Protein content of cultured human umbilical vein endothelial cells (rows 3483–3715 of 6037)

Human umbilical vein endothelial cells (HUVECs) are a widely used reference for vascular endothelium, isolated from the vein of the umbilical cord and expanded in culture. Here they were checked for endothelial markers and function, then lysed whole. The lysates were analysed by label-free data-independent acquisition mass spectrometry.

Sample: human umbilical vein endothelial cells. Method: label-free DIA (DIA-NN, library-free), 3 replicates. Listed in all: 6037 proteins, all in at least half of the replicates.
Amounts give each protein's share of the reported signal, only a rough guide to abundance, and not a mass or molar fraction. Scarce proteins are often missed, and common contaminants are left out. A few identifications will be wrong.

rank,gene,accession,protein,share (ppm)
3483,SAAL1,Q96ER3,Protein SAAL1,21
3484,POLRMT,O00411,"DNA-directed RNA polymerase, mitochondrial",21
3485,OGT,O15294,UDP-N-acetylglucosamine--peptide N-acetylglucosaminyltransferase 110 kDa subunit,21
3486,PAK4,O96013,Serine/threonine-protein kinase PAK 4,21
3487,HSP90AB4P,Q58FF6,Putative heat shock protein HSP 90-beta 4,21
3488,WAPL,Q7Z5K2,Wings apart-like protein homolog,21
3489,SULT1B1,O43704,Sulfotransferase 1B1,21
3490,POLR2E,P19388,"DNA-directed RNA polymerases I, II, and III subunit RPABC1",21
3491,TRO/MAGED2,Q12816,Trophinin,21
3492,GEMIN4,P57678,Gem-associated protein 4,21
3493,DR1,Q01658,Protein Dr1,21
3494,UBE3A,Q05086,Ubiquitin-protein ligase E3A,21
3495,POLD1,P28340,DNA polymerase delta catalytic subunit,21
3496,RPP25,Q9BUL9,Ribonuclease P protein subunit p25,21
3497,ARHGAP4,P98171,Rho GTPase-activating protein 4,21
3498,YJU2B,P13994,Probable splicing factor YJU2B,21
3499,SMARCAD1,Q9H4L7,SWI/SNF-related matrix-associated actin-dependent regulator of chromatin subfamily A containing DEAD/H box 1,21
3500,EXTL2,Q9UBQ6,Exostosin-like 2,21
3501,TBPL1,P62380,TATA box-binding protein-like 1,21
3502,FCHO2,Q0JRZ9,F-BAR domain only protein 2,21
3503,WDR48,Q8TAF3,WD repeat-containing protein 48,21
3504,GET4,Q7L5D6,Golgi to ER traffic protein 4 homolog,21
3505,ABCC4,O15439,ATP-binding cassette sub-family C member 4,21
3506,ADGRL2,O95490,Adhesion G protein-coupled receptor L2,21
3507,MECR,Q9BV79,"Enoyl-[acyl-carrier-protein] reductase, mitochondrial",21
3508,MRPL49,Q13405,Large ribosomal subunit protein mL49,21
3509,ADA,P00813,Adenosine deaminase,21
3510,SEPHS2,Q99611,"Selenide, water dikinase 2",21
3511,ARHGEF28,Q8N1W1,Rho guanine nucleotide exchange factor 28,21
3512,GEMIN8,Q9NWZ8,Gem-associated protein 8,21
3513,BET1,O15155,BET1 homolog,21
3514,STRIP1,Q5VSL9,Striatin-interacting protein 1,21
3515,DGUOK,Q16854,"Deoxyguanosine kinase, mitochondrial",21
3516,NRM,Q8IXM6,Nurim,21
3517,BABAM1,Q9NWV8,BRISC and BRCA1-A complex member 1,21
3518,GLA,P06280,Alpha-galactosidase A,21
3519,ADNP,Q9H2P0,Activity-dependent neuroprotector homeobox protein,21
3520,BTD,P43251,Biotinidase,21
3521,HLA-E,P13747,"HLA class I histocompatibility antigen, alpha chain E",21
3522,TRAPPC8,Q9Y2L5,Trafficking protein particle complex subunit 8,21
3523,WDR4,P57081,tRNA (guanine-N(7)-)-methyltransferase non-catalytic subunit WDR4,21
3524,ARAF,P10398,Serine/threonine-protein kinase A-Raf,21
3525,JUN,P05412,Transcription factor Jun,21
3526,ATP5F1D,P30049,"ATP synthase F(1) complex subunit delta, mitochondrial",20
3527,COL5A1,P20908,Collagen alpha-1(V) chain,20
3528,SCLY,Q96I15,Selenocysteine lyase,20
3529,MLKL,Q8NB16,Mixed lineage kinase domain-like protein,20
3530,ATPAF2,Q8N5M1,ATP synthase mitochondrial F1 complex assembly factor 2,20
3531,PPP6R3,Q5H9R7,Serine/threonine-protein phosphatase 6 regulatory subunit 3,20
3532,AASS,Q9UDR5,"Alpha-aminoadipic semialdehyde synthase, mitochondrial",20
3533,RNF20,Q5VTR2,E3 ubiquitin-protein ligase BRE1A,20
3534,GCLC,P48506,Glutamate--cysteine ligase catalytic subunit,20
3535,PTPN23,Q9H3S7,Tyrosine-protein phosphatase non-receptor type 23,20
3536,ABCD1,P33897,ATP-binding cassette sub-family D member 1,20
3537,PSMG2,Q969U7,Proteasome assembly chaperone 2,20
3538,PLSCR4,Q9NRQ2,Phospholipid scramblase 4,20
3539,ABI1,Q8IZP0,Abl interactor 1,20
3540,AP5Z1,O43299,AP-5 complex subunit zeta-1,20
3541,UBP1,Q9NZI7,Upstream-binding protein 1,20
3542,LTN1,O94822,E3 ubiquitin-protein ligase listerin,20
3543,UACA,Q9BZF9,Uveal autoantigen with coiled-coil domains and ankyrin repeats,20
3544,BPHL,Q86WA6,Serine hydrolase BPHL,20
3545,CD274,Q9NZQ7,Programmed cell death 1 ligand 1,20
3546,IGFBP4,P22692,Insulin-like growth factor-binding protein 4,20
3547,TDRD7,Q8NHU6,Tudor domain-containing protein 7,20
3548,DNAJC2,Q99543,DnaJ homolog subfamily C member 2,20
3549,DNM1,Q05193,Dynamin-1,20
3550,DCTN5,Q9BTE1,Dynactin subunit 5,20
3551,SYF2,O95926,Pre-mRNA-splicing factor SYF2,20
3552,COX6B1,P14854,Cytochrome c oxidase subunit 6B1,20
3553,DNPEP,Q9ULA0,Aspartyl aminopeptidase,20
3554,SLX9,Q9NSI2,Ribosome biogenesis protein SLX9 homolog,20
3555,DHX57,Q6P158,Putative ATP-dependent RNA helicase DHX57,20
3556,AACS,Q86V21,Acetoacetyl-CoA synthetase,20
3557,WDR55,Q9H6Y2,WD repeat-containing protein 55,20
3558,TMEM219,Q86XT9,Insulin-like growth factor-binding protein 3 receptor,20
3559,NCDN,Q9UBB6,Neurochondrin,20
3560,EIF2D,P41214,Eukaryotic translation initiation factor 2D,20
3561,TSNAX,Q99598,Translin-associated protein X,20
3562,RBBP7,Q16576,Histone-binding protein RBBP7,20
3563,GNB4,Q9HAV0,Guanine nucleotide-binding protein subunit beta-4,20
3564,AGO3/AGO4/AGO2/…,Q9H9G7,Protein argonaute-3,20
3565,GLT8D1,Q68CQ7,Glycosyltransferase 8 domain-containing protein 1,20
3566,PYCR3,Q53H96,Pyrroline-5-carboxylate reductase 3,20
3567,EXOC8,Q8IYI6,Exocyst complex component 8,20
3568,CD47,Q08722,Leukocyte surface antigen CD47,20
3569,LPCAT3,Q6P1A2,Lysophospholipid acyltransferase 5,20
3570,NEK7,Q8TDX7,Serine/threonine-protein kinase Nek7,20
3571,C17orf75,Q9HAS0,Protein Njmu-R1,20
3572,SGPL1,O95470,Sphingosine-1-phosphate lyase 1,20
3573,CRBN,Q96SW2,Protein cereblon,20
3574,ATF7IP,Q6VMQ6,Activating transcription factor 7-interacting protein 1,20
3575,RBM15B,Q8NDT2,Putative RNA-binding protein 15B,20
3576,SPOCK1,Q08629,Testican-1,20
3577,FN3KRP,Q9HA64,Ketosamine-3-kinase,20
3578,RIPK1,Q13546,Receptor-interacting serine/threonine-protein kinase 1,20
3579,RFC2,P35250,Replication factor C subunit 2,20
3580,PNPO,Q9NVS9,Pyridoxine-5'-phosphate oxidase,20
3581,FTL,P02792,Ferritin light chain,20
3582,RMND1,Q9NWS8,Required for meiotic nuclear division protein 1 homolog,20
3583,DPF2,Q92785,Zinc finger protein ubi-d4,20
3584,SLC25A20,O43772,Mitochondrial carnitine/acylcarnitine carrier protein,20
3585,ABHD14B,Q96IU4,Putative protein-lysine deacylase ABHD14B,20
3586,MB21D2,Q8IYB1,Nucleotidyltransferase MB21D2,20
3587,RRAGA,Q7L523,Ras-related GTP-binding protein A,20
3588,DKK3,Q9UBP4,Dickkopf-related protein 3,19
3589,PKD2,Q13563,Polycystin-2,19
3590,CDC34,P49427,Ubiquitin-conjugating enzyme E2 R1,19
3591,PIN4,Q9Y237,Peptidyl-prolyl cis-trans isomerase NIMA-interacting 4,19
3592,RING1/RNF2,Q06587,E3 ubiquitin-protein ligase RING1,19
3593,URB1,O60287,Nucleolar pre-ribosomal-associated protein 1,19
3594,DRAP1,Q14919,Dr1-associated corepressor,19
3595,EDC3,Q96F86,Enhancer of mRNA-decapping protein 3,19
3596,RBM5,P52756,RNA-binding protein 5,19
3597,SLTM,Q9NWH9,SAFB-like transcription modulator,19
3598,MED16,Q9Y2X0,Mediator of RNA polymerase II transcription subunit 16,19
3599,GSTT2/GSTT2B,P0CG29,Glutathione S-transferase theta-2,19
3600,G6PC3,Q9BUM1,Glucose-6-phosphatase 3,19
3601,RBM22,Q9NW64,Pre-mRNA-splicing factor RBM22,19
3602,COPG2,Q9UBF2,Coatomer subunit gamma-2,19
3603,VPS36,Q86VN1,Vacuolar protein-sorting-associated protein 36,19
3604,RIT1,Q92963,GTP-binding protein Rit1,19
3605,CTDNEP1,O95476,CTD nuclear envelope phosphatase 1,19
3606,NT5DC3,Q86UY8,5'-nucleotidase domain-containing protein 3,19
3607,CCNK,O75909,Cyclin-K,19
3608,PDS5B,Q9NTI5,Sister chromatid cohesion protein PDS5 homolog B,19
3609,TP53RK,Q96S44,EKC/KEOPS complex subunit TP53RK,19
3610,NFATC1,O95644,"Nuclear factor of activated T-cells, cytoplasmic 1",19
3611,FRA10AC1,Q70Z53,Protein FRA10AC1,19
3612,TOM1L2,Q6ZVM7,TOM1-like protein 2,19
3613,APPL1,Q9UKG1,DCC-interacting protein 13-alpha,19
3614,PALD1,Q9ULE6,Paladin,19
3615,TAOK3,Q9H2K8,Serine/threonine-protein kinase TAO3,19
3616,UBR7,Q8N806,Putative E3 ubiquitin-protein ligase UBR7,19
3617,GAMT,Q14353,Guanidinoacetate N-methyltransferase,19
3618,GPAT4,Q86UL3,Glycerol-3-phosphate acyltransferase 4,19
3619,JAG1,P78504,Protein jagged-1,19
3620,MED17,Q9NVC6,Mediator of RNA polymerase II transcription subunit 17,19
3621,QRSL1,Q9H0R6,"Glutamyl-tRNA(Gln) amidotransferase subunit A, mitochondrial",19
3622,NCK2,O43639,Cytoplasmic protein NCK2,19
3623,GOLGB1,Q14789,Golgin subfamily B member 1,19
3624,ARMC8,Q8IUR7,Armadillo repeat-containing protein 8,19
3625,FIBP,O43427,Acidic fibroblast growth factor intracellular-binding protein,19
3626,TMEM70,Q9BUB7,"Transmembrane protein 70, mitochondrial",19
3627,LIG4,P49917,DNA ligase 4,19
3628,EPS15L1,Q9UBC2,Epidermal growth factor receptor substrate 15-like 1,19
3629,URB2,Q14146,Unhealthy ribosome biogenesis protein 2 homolog,19
3630,UBE4B,O95155,Ubiquitin conjugation factor E4 B,19
3631,SMARCC1,Q92922,SWI/SNF complex subunit SMARCC1,19
3632,CHMP3,Q9Y3E7,Charged multivesicular body protein 3,19
3633,ANKRD17,O75179,Ankyrin repeat domain-containing protein 17,19
3634,USP8,P40818,Ubiquitin carboxyl-terminal hydrolase 8,19
3635,CBS,P35520,Cystathionine beta-synthase,19
3636,ZMAT4,Q9H898,Zinc finger matrin-type protein 4,19
3637,STK38,Q15208,Serine/threonine-protein kinase 38,19
3638,CPT2,P23786,"Carnitine O-palmitoyltransferase 2, mitochondrial",19
3639,CNOT3,O75175,CCR4-NOT transcription complex subunit 3,19
3640,TMF1,P82094,TATA element modulatory factor,19
3641,CENPF,P49454,Centromere protein F,19
3642,ACSS3,Q9H6R3,"Acyl-CoA synthetase short-chain family member 3, mitochondrial",19
3643,AVL9,Q8NBF6,Late secretory pathway protein AVL9 homolog,19
3644,LPIN1,Q14693,Phosphatidate phosphatase LPIN1,19
3645,COX7A2,P14406,"Cytochrome c oxidase subunit 7A2, mitochondrial",19
3646,ARMC9,Q7Z3E5,LisH domain-containing protein ARMC9,19
3647,DCPS,Q96C86,m7GpppX diphosphatase,19
3648,RAPGEF2,Q9Y4G8,Rap guanine nucleotide exchange factor 2,19
3649,TSPAN6,O43657,Tetraspanin-6,19
3650,IFIT3,O14879,Interferon-induced protein with tetratricopeptide repeats 3,19
3651,TMED3,Q9Y3Q3,Transmembrane emp24 domain-containing protein 3,19
3652,CCN1,O00622,CCN family member 1,19
3653,PIP4P1,Q86T03,"Type 1 phosphatidylinositol 4,5-bisphosphate 4-phosphatase",19
3654,BNIP2,Q12982,BCL2/adenovirus E1B 19 kDa protein-interacting protein 2,19
3655,TRADD,Q15628,Tumor necrosis factor receptor type 1-associated DEATH domain protein,19
3656,DDX55,Q8NHQ9,ATP-dependent RNA helicase DDX55,19
3657,IFRD2,Q12894,Interferon-related developmental regulator 2,19
3658,MAPKAPK2,P49137,MAP kinase-activated protein kinase 2,19
3659,WDR46,O15213,WD repeat-containing protein 46,19
3660,SBF1,O95248,Myotubularin-related protein 5,19
3661,COX15,Q7KZN9,Heme A synthase COX15,19
3662,FCHSD1,Q86WN1,F-BAR and double SH3 domains protein 1,19
3663,INPP5D,Q92835,"Phosphatidylinositol 3,4,5-trisphosphate 5-phosphatase 1",19
3664,GIT2,Q14161,ARF GTPase-activating protein GIT2,18
3665,ARG1,P05089,Arginase-1,18
3666,CPNE8,Q86YQ8,Copine-8,18
3667,L3MBTL3,Q96JM7,Lethal(3)malignant brain tumor-like protein 3,18
3668,SNRNP27,Q8WVK2,U4/U6.U5 small nuclear ribonucleoprotein 27 kDa protein,18
3669,LYPLAL1,Q5VWZ2,Lysophospholipase-like protein 1,18
3670,SLC38A2,Q96QD8,Sodium-coupled neutral amino acid symporter 2,18
3671,LYVE1,Q9Y5Y7,Lymphatic vessel endothelial hyaluronic acid receptor 1,18
3672,BACC1,Q8IXM2,BPTF-associated chromatin complex component 1,18
3673,FNTA,P49354,Protein farnesyltransferase/geranylgeranyltransferase type-1 subunit alpha,18
3674,NAPG,Q99747,Gamma-soluble NSF attachment protein,18
3675,RBM6,P78332,RNA-binding protein 6,18
3676,YTHDC1,Q96MU7,YTH domain-containing protein 1,18
3677,PTK7,Q13308,Inactive tyrosine-protein kinase 7,18
3678,CASK,O14936,Peripheral plasma membrane protein CASK,18
3679,LIN7C,Q9NUP9,Protein lin-7 homolog C,18
3680,KTI12,Q96EK9,Protein KTI12 homolog,18
3681,ABR,Q12979,Active breakpoint cluster region-related protein,18
3682,EPM2AIP1,Q7L775,EPM2A-interacting protein 1,18
3683,COMMD2,Q86X83,COMM domain-containing protein 2,18
3684,HTT,P42858,Huntingtin,18
3685,ATP7A,Q04656,Copper-transporting ATPase 1,18
3686,CHMP2A,O43633,Charged multivesicular body protein 2a,18
3687,EEF2K,O00418,Eukaryotic elongation factor 2 kinase,18
3688,BANF1,O75531,Barrier-to-autointegration factor,18
3689,SLC25A32,Q9H2D1,Solute carrier family 25 member 32,18
3690,RAB4B,P61018,Ras-related protein Rab-4B,18
3691,POLD2,P49005,DNA polymerase delta subunit 2,18
3692,LRCH3,Q96II8,DISP complex protein LRCH3,18
3693,SH3D19,Q5HYK7,SH3 domain-containing protein 19,18
3694,STK11,Q15831,Serine/threonine-protein kinase STK11,18
3695,SLC35C1,Q96A29,GDP-fucose transporter 1,18
3696,GRIPAP1,Q4V328,GRIP1-associated protein 1,18
3697,EARS2,Q5JPH6,"Nondiscriminating glutamyl-tRNA synthetase EARS2, mitochondrial",18
3698,MTPAP,Q9NVV4,"Poly(A) RNA polymerase, mitochondrial",18
3699,LRRC32,Q14392,Transforming growth factor beta activator LRRC32,18
3700,LYZ,P61626,Lysozyme C,18
3701,TMEM87A,Q8NBN3,Transmembrane protein 87A,18
3702,ABCA3,Q99758,Phospholipid-transporting ATPase ABCA3,18
3703,POLR3F,Q9H1D9,DNA-directed RNA polymerase III subunit RPC6,18
3704,GFPT2,O94808,Glutamine--fructose-6-phosphate aminotransferase [isomerizing] 2,18
3705,DDX51,Q8N8A6,ATP-dependent RNA helicase DDX51,18
3706,PRKCI,P41743,Protein kinase C iota type,18
3707,IRAK4,Q9NWZ3,Interleukin-1 receptor-associated kinase 4,18
3708,GPSM1,Q86YR5,G-protein-signaling modulator 1,18
3709,MRPL18,Q9H0U6,Large ribosomal subunit protein uL18m,18
3710,MED24,O75448,Mediator of RNA polymerase II transcription subunit 24,18
3711,ZFYVE21,Q9BQ24,Zinc finger FYVE domain-containing protein 21,18
3712,PPP1R9B,Q96SB3,Neurabin-2,18
3713,AMPD2,Q01433,AMP deaminase 2,18
3714,CHP1,Q99653,Calcineurin B homologous protein 1,18
3715,RCC1L,Q96I51,RCC1-like G exchanging factor-like protein,18